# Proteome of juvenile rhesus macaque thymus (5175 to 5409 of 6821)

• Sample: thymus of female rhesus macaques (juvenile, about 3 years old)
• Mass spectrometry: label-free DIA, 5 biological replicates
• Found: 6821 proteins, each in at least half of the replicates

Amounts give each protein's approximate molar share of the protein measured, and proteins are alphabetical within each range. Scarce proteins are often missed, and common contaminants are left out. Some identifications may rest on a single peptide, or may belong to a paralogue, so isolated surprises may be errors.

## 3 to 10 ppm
Lymphocyte function-associated antigen 3 (A0A1C9J7S5); A0A1D5Q1N0; A0A1D5Q3N4; A0A1D5Q3P3; A0A1D5Q6B9; A0A1D5Q736; A0A1D5Q9Y9; A0A1D5QAE8; A0A1D5QEP5; A0A1D5QGS0; A0A1D5QHF6; A0A1D5QJC5; A0A1D5QJZ0; A0A1D5QK09; A0A1D5QKI2; A0A1D5QQ67; A0A1D5QW19; A0A1D5R889.
A0A1D5RAZ4; A0A1D5RGK5; A0A1D5RI32; A0A1D5RID5; A0A1D5RJA3; A0A1D5RJT2; A0A1D5RL12; Ankyrin repeat- and BTB/POZ domain-containing protein 3 (ABTB3); medium-chain acyl-CoA ligase (ACSM5); Alpha-1,3/1,6-mannosyltransferase ALG2 (ALG2); AMP deaminase (AMPD3); Aminopeptidase (ANPEP); aldehyde oxidase (AOX1); AP-1 complex subunit gamma (AP1G2); Pentraxin family member (APCS); Arkadia (RNF111) N-terminal like PKA signaling regulator 2N (ARK2N); ArfGAP with SH3 domain, ankyrin repeat and PH domain 1 (ASAP1); Zinc-alpha-2-glycoprotein (AZGP1).
Ribosome biogenesis protein BMS1 homolog (BMS1); Bromodomain containing 7 (BRD7); Protein C10 (C11H12orf57); Coiled-coil domain containing 134 (CCDC134); Centromere protein U (CENPU); Cilia and flagella associated protein 298 (CFAP298); Cytosolic iron-sulfur assembly component 3 (CIAO3); Cytoplasmic linker associated protein 1 (CLASP1); CLIP-associating protein 1 (CLASP2); dual-specificity kinase (CLK3); Clustered mitochondria protein homolog (CLUH); COMM domain containing 9 (COMMD9); Quinone oxidoreductase-like protein 1 (CRYZL1); Homeobox protein cut-like (CUX1); Cytoglobin (CYGB); Cytohesin 4 (CYTH4); DDB1- and CUL4-associated factor 11 (DCAF11); DDB1 and CUL4 associated factor 5 (DCAF5).
Dephospho-CoA kinase domain-containing protein (DCAKD); Deoxycytidylate deaminase (DCTD); Diaphanous related formin 2 (DIAPH2); Deoxynucleotidyltransferase terminal-interacting protein 1 (DNTTIP1); Deoxyhypusine hydroxylase (DOHH); Histone-lysine N-methyltransferase NSD2 (EGK_00052); Probable ATP-dependent RNA helicase DDX20 (EGK_01094); Acyl-coenzyme A thioesterase THEM4 (EGK_01275); Interferon-inducible protein AIM2 (EGK_01471); CAP-Gly domain-containing protein (EGK_04303); Lipid droplet-regulating VLDL assembly factor AUP1 (EGK_05476); General transcription and DNA repair factor IIH helicase/translocase subunit XPB (EGK_05771); Protein FAM180B (EGK_06286); Probable ATP-dependent RNA helicase DDX52 (EGK_08627); UBX domain-containing protein (EGK_09114); Poly [ADP-ribose] polymerase (EGK_09178); von Willebrand factor A domain-containing protein 8 (EGK_09273); Uncharacterized protein (EGK_10009).
Elongator complex protein 6 (EGK_11687); Carboxylic ester hydrolase (EGK_12791); RRP1-like protein B (EGK_13196); Interleukin-10 receptor subunit beta (EGK_13291); Ovarian zinc finger protein (EGK_15697); Complex I intermediate-associated protein 30, mitochondrial (EGK_17385); Protein farnesyltransferase subunit beta (EGK_18289); Protein sel-1 homolog 1 (EGK_18436); Rab11 family-interacting protein 2 (EGK_18849); Ribonucleases P/MRP protein subunit POP1 (EGK_19156); Arylsulfatase D (EGK_20229); Ig-like domain-containing protein (EGK_21338); hypoxia-inducible factor-proline dioxygenase (EGLN1); Endoglin (ENG); Exocyst complex component 3-like protein 4 (EXOC3L4); Exocyst complex component (EXOC6); F6PQ86; F6QQ79.
F6R238; F6R6H5; F6REP5; F6SJC1; F6UW16; F6W9H1; F6WM46; F6YEV3; F6YYX4; F6Z0G8; F7A560; F7D5P9; F7DGV0; F7GVG8; F7HHI6; Ras-interacting protein 1 (F7HJH1); Protein FAM118B (FAM118B); F-box/LRR-repeat protein 2 (FBXL20).
FHF complex subunit HOOK interacting protein 2B (FHIP2B); Fli-1 proto-onco, ETS transcription factor (FLI1); protein-ribulosamine 3-kinase (FN3K); Forkhead box O3 (FOXO3); G7N6X0; G7NC63; G7NEA2; GC-rich sequence DNA-binding factor 1 isoform 1 (GCFC1); GTPase, IMAP family member 1 (GIMAP1); Bifunctional UDP-N-acetylglucosamine 2-epimerase/N-acetylmannosamine kinase (GNE); Golgin B1 (GOLGB1); Golgi transport 1B (GOLT1B); G-patch domain containing 8 (GPATCH8); GPN-loop GTPase (GPN1); General transcription factor IIH subunit 3 (GTF2H3); HEAT repeat-containing protein 3 (HEATR3); Hemogen (HEMGN); Heparan-alpha-glucosaminide N-acetyltransferase (HGSNAT).
Porphobilinogen deaminase (HMBS); Hydroxymethylglutaryl-CoA synthase (HMGCS1); Heat shock transcription factor 1 (HSF1); Hyccin PI4KA lipid kinase complex subunit 2 (HYCC2); Insulin-like growth factor 2 mRNA-binding protein 2 (IGF2BP2); Integrator complex subunit 2 (INTS2); Kinase (ITPKB); KAT8 regulatory NSL complex subunit 1 (KANSL1); Histone acetyltransferase (KAT8); Lysine-specific demethylase (KDM3A); Lysine-specific demethylase 4B (KDM4B); Kelch-like ECH-associated protein 1 (KEAP1); Protein CIP2A (KIAA1524); Kinesin-like protein (KIF22); Kinesin-like protein (KIF2C); Kinesin light chain (KLC2); Kelch-like protein 14 (KLHL14); Histone-lysine N-methyltransferase (KMT2A).
Protein KTI12 homolog (KTI12); Serine beta-lactamase-like protein LACTB, mitochondrial (LACTB); NADP-dependent oxidoreductase domain-containing protein (LOC711440); Aldo-keto reductase family 1 member C8 (LOC722485); Leucine rich repeats and calponin homology domain containing 3 (LRCH3); Large subunit GTPase 1 homolog (LSG1); Leukotriene C4 synthase (LTC4S); Protein MAK16 homolog (MAK16); MAP/microtubule affinity-regulating kinase 3 (MARK3); Mannan-binding lectin serine protease 2 (MASP2); Mediator of RNA polymerase II transcription subunit 30 (MED30); U6 small nuclear RNA (adenine-(43)-N(6))-methyltransferase (METTL16); Neprilysin (MME); Protein MON2 homolog (MON2); Myosin phosphatase Rho-interacting protein (MPRIP); MORF4 family-associated protein 1 (MRFAP1); Large ribosomal subunit protein bL33m (MRPL33); Small ribosomal subunit protein bS6m (MRPS6).
Membrane-spanning 4-domains subfamily A member 1 (MS4A1); E3 ubiquitin-protein ligase MYCBP2 (MYCBP2); Myosin IF (MYO1F); NGFI-A binding protein 1 (NAB1); SOSS complex subunit B2 (NABP1); Nucleolar protein 7 (NOL7); H/ACA ribonucleoprotein complex subunit 3 (NOP10); Nucleolar protein 16 (NOP16); Endonuclease III-like protein 1 (NTHL1); Obscurin-like protein 1 (OBSL1); Homeodomain interacting protein kinase 1 (OLFML3); ORMDL sphingolipid biosynthesis regulator 3 (ORMDL3); Protein-arginine deiminase (PADI2); Phosducin-like protein (PDCL); Phosphatidylinositol 4-kinase type 2 (PI4K2A); Phosphatidylinositol-4-phosphate 3-kinase catalytic subunit type 2 beta (PIK3C2B); Phospholipid scramblase (PLSCR3); Partner of NOB1 homolog (PNO1).
DNA polymerase epsilon subunit 4 (POLE4); DNA primase (PRIM1); Pre-mRNA-splicing factor 18 (PRPF18); small monomeric GTPase (RAB13); Ras-related protein Rab-23 (RAB23); Ras-related protein Rab-24 (RAB24); Ral GTPase activating protein catalytic subunit alpha 2 (RALGAPA2); Ribokinase (RBKS); RPTOR independent companion of MTOR complex 2 (RICTOR); Rho family-interacting cell polarization regulator 2 (RIPOR2); E3 ubiquitin-protein ligase RNF220 (RNF220); Remodeling and spacing factor 1 (RSF1); Kelch-like protein 22 (SCARF2); Syndecan (SDC4); Serine incorporator 3 (SERINC3); Histone-lysine N-methyltransferase SETD7 (SETD7); Solute carrier family 15 member 4 (SLC15A4); Mothers against decapentaplegic homolog (SMAD4).
Sortilin-related receptor (SORL1); Spectrin alpha chain, erythrocytic 1 (SPTA1); Signal transducing adaptor molecule 2 (STAM2); Syntaxin 6 (STX6); Transforming acidic coiled-coil containing protein 3 (TACC3); Transmembrane anterior posterior transformation 1 (TAPT1); Transcription activation suppressor (TASOR); Threonine aspartase 1 (TASP1); Telomerase protein component 1 (TEP1); Transcription factor (TFDP2); Threonine synthase-like 1 (THNSL1); TRAF-interacting protein with FHA domain-containing protein A (TIFA); Complex I assembly factor TIMMDC1, mitochondrial (TIMMDC1); Tensin-2 (TNS2); Torsin (TOR1A); Tumor protein p53 binding protein 2 (TP53BP2); Tumor protein 63 (p63) (TP63); TNF receptor-associated factor (TRAF1).
E3 ubiquitin-protein ligase TRIM33 (TRIM33); E3 ubiquitin-protein ligase TRIM56 (TRIM56); Thyroid hormone receptor interactor 6 (TRIP6); Tetratricopeptide repeat protein 19, mitochondrial (TTC19); Tetratricopeptide repeat domain 4 (TTC4); Ubiquitin-protein ligase E3C (UBE3C); UBX domain-containing protein 6 (UBXN6); UEV and lactate/malate dehyrogenase domains (UEVLD); U3 small nucleolar RNA-associated protein 15 homolog (UTP15); Valine--tRNA ligase, mitochondrial (VARS2); Vacuole membrane protein 1 (VMP1); WASH complex subunit 4 (WASHC4); GATOR2 complex protein WDR59 (WDR59); WD repeat-containing protein 76 (WDR76); WIZ zinc finger (WIZ); Zinc finger and BTB domain containing 40 (ZBTB40); Zinc finger FYVE-type containing 21 (ZFYVE21); Zinc finger protein 24 (ZNF24).
Zinc finger protein 579 (ZNF579).